== IGFBP7 (Insulin-like growth factor-binding protein 7) in Homo sapiens (entries 1 to 219 of 657) ==

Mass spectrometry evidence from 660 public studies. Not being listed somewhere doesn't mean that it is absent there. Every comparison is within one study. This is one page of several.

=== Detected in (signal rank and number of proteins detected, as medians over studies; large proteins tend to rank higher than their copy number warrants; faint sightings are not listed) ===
• urine | rank 56 of 700 (16 studies, middle half 32 to 70)
• cerebrospinal fluid | rank 64 of 720 (33 studies, middle half 51 to 80)
• aqueous humor | rank 64 of 700 (7 studies, 28 to 85)
• bone marrow-derived mesenchymal stromal cells | rank 70 of 650 (1 study)
• aortic valve | rank 200 of 3800 (1 study)
• amniotic fluid cells | rank 140 of 1800 (3 studies, 96 to 580)
• thoracic aorta | rank 310 of 6800 (1 study)
• nucleus pulposus | rank 120 of 830 (1 study)
• inner annulus fibrosus | rank 130 of 970 (1 study)
• NP/inner annulus fibrosus | rank 140 of 990 (1 study)
• aortic smooth muscle cells | rank 340 of 5300 (1 study)
• vitreous humor | rank 120 of 600 (4 studies, 110 to 160)
• carotid artery | rank 180 of 1300 (2 studies, 120 to 240)
• outer annulus fibrosus | rank 200 of 1500 (1 study)
• pancreatic islets | rank 380 of 5200 (2 studies, 360 to 400)
• blood outgrowth endothelial cells | rank 490 of 8300 (1 study)
• endothelial colony forming cells | rank 500 of 8300 (1 study)
• decidua | rank 250 of 1900 (1 study)
• femoral artery | rank 360 of 3600 (1 study)
• 3D bone model | rank 350 of 3300 (1 study)
• KURAMOCHI cells | rank 450 of 5100 (1 study)
• carotid atherosclerotic plaque | rank 350 of 3000 (2 studies, 270 to 430)
• hepatic stellate cells | rank 550 of 6400 (1 study)
• lentoid bodies | rank 650 of 8700 (1 study)
• ARPE-19 cells | rank 640 of 8300 (1 study)
• valve interstitial cells | rank 620 of 7600 (1 study)
• renal proximal tubular epithelial cells (Homo sapiens with BK polyomavirus) | rank 620 of 7500 (1 study)
• osteoblasts | rank 610 of 7100 (1 study)
• cardiac fibroblasts | rank 410 of 3200 (2 studies, 190 to 630)
• iPSC-derived astrocytes | rank 600 of 6900 (3 studies, 280 to 1800)
• KGN cells | rank 470 of 4100 (3 studies, 450 to 580)
• renal proximal tubular epithelial cells | rank 650 of 7500 (1 study)
• pancreatic stellate cells | rank 240 of 1000 (1 study)
• granulosa cells | rank 480 of 4000 (4 studies, 150 to 770)
• infrarenal aorta | rank 370 of 2300 (1 study)
• bronchoalveolar lavage fluid | rank 290 of 1400 (2 studies, 170 to 420)
• menstrual blood-derived mesenchymal stem cells | rank 290 of 1300 (1 study)
• liver endothelial cells | rank 760 of 8400 (1 study)
• cortex-derived Silk-Ovarioids | rank 200 of 580 (1 study)
• testicular peritubular cells | rank 440 of 2600 (2 studies, 420 to 460)
• coronary artery smooth muscle cells | rank 560 of 3600 (2 studies, 540 to 580)
• medulla-derived Silk-Ovarioids | rank 230 of 580 (1 study)
• coronary artery | rank 280 of 880 (1 study)
• proximal tubular epithelial cells | rank 780 of 6400 (1 study)
• temporal cortex | rank 730 of 5300 (1 study)
• follicular fluid | rank 320 of 980 (1 study)
• blood serum | rank 380 of 1300 (1 study)
• meninges | rank 600 of 3100 (1 study)
• myotubes | rank 540 of 2500 (1 study)
• bronchoalveolar lavage fluid (Homo sapiens with Severe acute respiratory syndrome coronavirus 2) | rank 300 of 720 (1 study)
• surgical drain fluid | rank 460 of 1700 (1 study)
• hTERT RPE-1 cells | rank 970 of 7100 (3 studies, 820 to 2300)
• coronary artery endothelial cells | rank 720 of 3900 (4 studies, 320 to 1900)
• mesenchymal stem cells | rank 830 of 4800 (4 studies, 500 to 3000)
• gingival fibroblasts (Homo sapiens with Human alphaherpesvirus 1) | rank 890 of 5200 (1 study)
• sputum | rank 530 of 1800 (3 studies, 260 to 880)
• RCC4 cells | rank 990 of 6300 (1 study)
• lung microvascular endothelial cells | rank 850 of 4600 (1 study)
• retinal pigment epithelium | rank 1100 of 7100 (1 study)
• bone marrow mesenchymal stromal cells | rank 900 of 4800 (2 studies, 890 to 910)
• ovarian carcinoma | rank 860 of 4400 (1 study)
• glioma stem cells | rank 960 of 5300 (2 studies, 870 to 1000)
• MRC-5 cells | rank 800 of 3600 (2 studies, 680 to 920)
• kidney tubular epithelial cells | rank 1300 of 9200 (1 study)
• bone marrow stromal cells | rank 730 of 2800 (2 studies, 720 to 730)
• hTERT-BJ-5ta fibroblasts | rank 660 of 2300 (1 study)
• myoblasts | rank 800 of 3400 (1 study)
• exocrine pancreas | rank 1200 of 6700 (1 study)
• kidney organoids | rank 880 of 3800 (2 studies, 560 to 1200)
• RPE1 cells | rank 870 of 3800 (4 studies, 380 to 1100)
• umbilical artery | rank 320 of 500 (1 study)
• LPS141 cells | rank 1200 of 6600 (1 study)
• MRC-5 cells (Homo sapiens with Simian adenovirus Y25 with Severe acute respiratory syndrome coronavirus 2) | rank 1100 of 5900 (1 study)
• left ventricle myocardium | rank 770 of 2800 (1 study)
• liver metastasis | rank 1200 of 7000 (1 study)
• HFFF-TERT fibroblasts (Homo sapiens with human cytomegalovirus) | rank 1300 of 7300 (1 study)
• drain fluid | rank 570 of 1500 (1 study)
• Hs68 cells | rank 500 of 1200 (1 study)
• myoblasts (Homo sapiens with Zika virus) | rank 880 of 3300 (1 study)
• adipose-derived stem cells | rank 860 of 3100 (1 study)
• podocytes | rank 800 of 2700 (2 studies, 780 to 830)
• fibroblasts (Homo sapiens with Murine respirovirus) | rank 1300 of 7300 (1 study)
• pancreatic tumor stroma | rank 680 of 1900 (1 study)
• bone marrow mesenchymal progenitor cells | rank 920 of 3500 (1 study)
• pancreatic tumor | rank 1100 of 5100 (4 studies, 970 to 2100)
• blood plasma | rank 430 of 750 (6 studies, 260 to 680)
• 3D intestinal model | rank 520 of 1100 (1 study)
• U251 cells | rank 1200 of 5400 (3 studies, 800 to 3900)
• metastatic pancreatic ductal adenocarcinoma tumor | rank 1300 of 7000 (1 study)
• HUVEC | rank 1300 of 6500 (5 studies, 740 to 2200)
• bone marrow mesenchymal stem cells | rank 1000 of 4000 (3 studies, 57 to 3300)
• mitral valve | rank 710 of 1900 (2 studies, 260 to 1200)
• cardiac endothelial cells | rank 1500 of 8400 (1 study)
• uterine fluid | rank 810 of 2400 (1 study)
• SUIT-2 cells | rank 820 of 2500 (1 study)
• NCI-H292 cells | rank 1300 of 6000 (1 study)
• skull | rank 960 of 3300 (1 study)
• olfactory neuroepithelial cells | rank 910 of 2900 (1 study)
• iPSC-derived retinal pigment epithelium | rank 1500 of 7600 (1 study)
• choroid plexus organoids | rank 1400 of 6300 (1 study)
• SCC13 cells | rank 1100 of 4400 (1 study)
• cancer-associated fibroblasts | rank 1400 of 6700 (2 studies, 620 to 2200)
• astrocytes (Homo sapiens with Severe acute respiratory syndrome coronavirus 2) | rank 1300 of 5600 (1 study)
• cytotrophoblast progenitor cells | rank 940 of 2900 (1 study)
• lymph node perfusate | rank 670 of 1500 (1 study)
• BJ-5ta cells | rank 1400 of 6400 (1 study)
• Hs 578T cells | rank 1300 of 5600 (2 studies, 1100 to 1600)
• iPSC-derived endothelial cells | rank 1500 of 6700 (1 study)
• ovarian tumor | rank 1600 of 7300 (3 studies, 1600 to 2200)
• tumor | rank 1500 of 6200 (1 study)
• lung endothelial cells | rank 1700 of 8500 (1 study)
• foreskin fibroblasts | rank 1300 of 4900 (2 studies, 1200 to 1400)
• HFFF2 cells | rank 1600 of 6700 (1 study)
• glomeruli | rank 1200 of 3800 (2 studies, 870 to 1600)
• bile duct | rank 1400 of 4600 (1 study)
• astrocytes (Homo sapiens with Human immunodeficiency virus 1 with Severe acute respiratory syndrome coronavirus 2) | rank 1500 of 5600 (1 study)
• RPTEC/TERT1 cells | rank 1200 of 3300 (2 studies, 1000 to 1300)
• kidney endothelial cells | rank 1900 of 8500 (1 study)
• melanoma tumor | rank 1100 of 2700 (1 study)
• SK-OV-3 cells | rank 1300 of 4400 (4 studies, 560 to 2200)
• chorionic villi | rank 800 of 1500 (1 study)
• pancreatic β-like cell spheroids | rank 1000 of 2400 (1 study)
• astrocytes | rank 1400 of 4800 (2 studies, 780 to 2100)
• dermal fibroblasts | rank 1600 of 5700 (9 studies, middle half 880 to 2600)
• iris | rank 1100 of 2800 (1 study)
• WI-38 cells | rank 1100 of 2500 (1 study)
• heart | rank 1400 of 4300 (2 studies, 1300 to 1500)
• glioblastoma cells | rank 1800 of 6800 (4 studies, 800 to 4100)
• HCA2 fibroblasts | rank 960 of 2000 (1 study)
• colorectal tumor | rank 1800 of 7000 (2 studies, 1500 to 2200)
• dermal lymphatic endothelial cells | rank 1500 of 4600 (1 study)
• brain endothelial cells | rank 2000 of 8500 (1 study)
• internal thoracic artery endothelial cells | rank 1200 of 3000 (1 study)
• oral squamous cell carcinoma | rank 1500 of 4600 (1 study)
• cardiac microtissue | rank 1300 of 3300 (1 study)
• HFFF-TERT fibroblasts | rank 1800 of 6900 (2 studies, 980 to 2700)
• SW1710 cells | rank 1100 of 2500 (1 study)
• mesangial cells | rank 1900 of 6800 (1 study)
• liver sinusoidal endothelial cells | rank 1900 of 6800 (1 study)
• glioblastoma stem cells | rank 1200 of 2900 (2 studies, 1000 to 1400)
• colon | rank 1700 of 5800 (2 studies, 1100 to 2400)
• ovarian clear cell carcinoma cells | rank 1800 of 6100 (1 study)
• PANC-1 and stellate cell co-culture | rank 1100 of 2200 (1 study)
• glomerulus | rank 990 of 1900 (3 studies, 950 to 1100)
• intervertebral disc | rank 870 of 1400 (1 study)
• left atrium | rank 1700 of 5300 (1 study)
• synovial fibroblasts | rank 1500 of 4100 (2 studies, 500 to 2500)
• spleen | rank 1400 of 3200 (1 study)
• pancreatic neuroendocrine neoplasm | rank 2000 of 7000 (1 study)
• mammary epithelial and breast cancer cell lines | rank 1600 of 4300 (1 study)
• melanoma | rank 2000 of 7300 (3 studies, 1800 to 4400)
• bronchial epithelial cells | rank 1800 of 5500 (1 study)
• aortic endothelial cells | rank 1900 of 6100 (2 studies, 1400 to 2400)
• umbilical vein endothelial cells | rank 1800 of 5400 (5 studies, 1000 to 3500)
• nasal secretions | rank 900 of 1400 (1 study)
• bronchial epithelial cells (Homo sapiens with Severe acute respiratory syndrome-related coronavirus) | rank 1800 of 5400 (1 study)
• 3D intestinal model (Homo sapiens with Entamoeba histolytica) | rank 850 of 1200 (1 study)
• liver spheroids | rank 1900 of 5900 (1 study)
• endometrial stromal cells | rank 870 of 1300 (1 study)
• bronchial epithelial cells (Homo sapiens with Severe acute respiratory syndrome coronavirus 2) | rank 1800 of 5400 (1 study)
• Caki-2 cells | rank 1100 of 2100 (2 studies, 610 to 1600)
• right atrium | rank 1800 of 5200 (2 studies, 1700 to 1900)
• pheochromocytoma cells | rank 1500 of 3600 (1 study)
• CuFi-5 cells | rank 1500 of 3700 (1 study)
• BJ fibroblasts | rank 1300 of 2500 (1 study)
• nasal mucosa | rank 1600 of 4000 (1 study)
• exocrine pancreas parenchyma | rank 1300 of 2500 (1 study)
• interventricular septum | rank 1900 of 5400 (1 study)
• pericytes (Homo sapiens with Severe acute respiratory syndrome coronavirus 2) | rank 2100 of 6500 (1 study)
• HUVEC-CS cells | rank 2000 of 5900 (1 study)
• LX-2 cells | rank 2200 of 7300 (2 studies, 790 to 3700)
• patient-derived glioblastoma cells | rank 1700 of 4100 (1 study)
• left ventricle | rank 1900 of 5000 (5 studies, 1200 to 2700)
• OKF6/TERT1 cells | rank 1700 of 4100 (1 study)
• HFF-1 cells (Homo sapiens with Human betaherpesvirus 5) | rank 1900 of 5100 (1 study)
• dental pulp stem cells | rank 1800 of 4400 (1 study)
• mural thrombus | rank 1100 of 1700 (1 study)
• lung | rank 1900 of 4700 (7 studies, 560 to 2600)
• paraganglioma | rank 1600 of 3500 (1 study)
• heart left ventricle | rank 2300 of 6800 (2 studies, 2000 to 2500)
• visceral adipose tissue | rank 1400 of 2500 (1 study)
• fibroblasts (Homo sapiens with Human betaherpesvirus 5) | rank 2300 of 6900 (1 study)
• fibroblasts | rank 2300 of 6800 (5 studies, 1300 to 3900)
• induced hepatocytes | rank 2100 of 5900 (1 study)
• HFF-1 cells | rank 1900 of 4700 (4 studies, 1400 to 2800)
• NT2 cells | rank 2200 of 6100 (2 studies, 1200 to 3200)
• muscle-tendon tissue | rank 1500 of 3000 (1 study)
• HMC3 cells | rank 2500 of 8100 (2 studies, 2200 to 2800)
• HK-2 cells (Homo sapiens with Severe acute respiratory syndrome coronavirus 2) | rank 1900 of 4300 (1 study)
• pericytes (Homo sapiens with Human immunodeficiency virus 1 with Severe acute respiratory syndrome coronavirus 2) | rank 2300 of 6500 (1 study)
• synovial membrane | rank 2400 of 7000 (1 study)
• craniopharyngioma | rank 1700 of 3600 (1 study)
• endothelial cells | rank 1900 of 4300 (1 study)
• kidney | rank 1700 of 3600 (6 studies, 770 to 1800)
• A-498 cells | rank 2400 of 7400 (1 study)
• lung tumor | rank 2300 of 6600 (3 studies, 1900 to 2400)
• HFF-1 cells (Homo sapiens with Monkeypox virus) | rank 1600 of 3000 (1 study)
• tear fluid | rank 1600 of 3100 (4 studies, 1300 to 2000)
• BE(2)-C cells | rank 2500 of 7400 (1 study)
• pancreatic stroma | rank 1300 of 2000 (1 study)
• bone marrow stromal stem cells | rank 1700 of 3700 (1 study)
• thyroid | rank 1300 of 1900 (1 study)
• dermal microvascular endothelial cells | rank 2300 of 6500 (1 study)
• trophectoderm stem cells | rank 1600 of 3000 (1 study)
• kidney tubulointerstitium | rank 2400 of 6800 (1 study)
• pericytes | rank 2400 of 6500 (1 study)
• IMR-90 cells | rank 2600 of 7500 (1 study)
• HFFF-TERT fibroblasts (Homo sapiens with Vaccinia virus) | rank 2500 of 6900 (2 studies, 1200 to 3800)
• breast tumor | rank 1900 of 4000 (4 studies, 1600 to 4500)
• HBLAK cells | rank 1500 of 2400 (1 study)
• MDA-MB-231 cells | rank 1900 of 4100 (28 studies, middle half 1400 to 2300)
• alveolar type 2 epithelial cells | rank 1500 of 2600 (1 study)
• BT-549 cells | rank 2300 of 5900 (2 studies, 2100 to 2600)
• SKOV3-IP1 cells | rank 2400 of 6300 (1 study)
• occipital artery | rank 2000 of 4200 (1 study)
• motor cortex | rank 1700 of 3000 (1 study)
• thyroid gland | rank 2000 of 4100 (2 studies, 1500 to 2500)
• iPSC-derived cardiomyocytes | rank 2500 of 6500 (3 studies, 980 to 7500)
• OCI-AML5 cells | rank 2400 of 5900 (1 study)